## PhKgamma (phosphorylase kinase) in Drosophila melanogaster

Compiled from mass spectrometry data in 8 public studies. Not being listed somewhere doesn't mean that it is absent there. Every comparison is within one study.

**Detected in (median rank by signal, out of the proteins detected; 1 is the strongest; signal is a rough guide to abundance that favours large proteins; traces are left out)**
whole body: rank 1400 of 4900 (2 studies, 1200 to 1600)
prepupa: rank 2500 of 6900 (1 study)
head: rank 2500 of 5300 (3 studies, 2200 to 3200)
larva: rank 2600 of 5100 (2 studies, 2300 to 3000)

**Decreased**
indirect flight muscles of adult Drosophila melanogaster; salm knockdown vs wild type: 3.9× (n=2)

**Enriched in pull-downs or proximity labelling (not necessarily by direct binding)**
anti-HA pull-downs from body-wall carcass of third-instar Drosophila melanogaster larvae expressing the transgene in muscle (Mef2-GAL4); HA-LUBEL 1-872 pull-down vs LacZ control: 3.7× (n=2)

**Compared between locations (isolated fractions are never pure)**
Drosophila melanogaster; jump muscle vs flight muscle: 7.1× lower (n=2)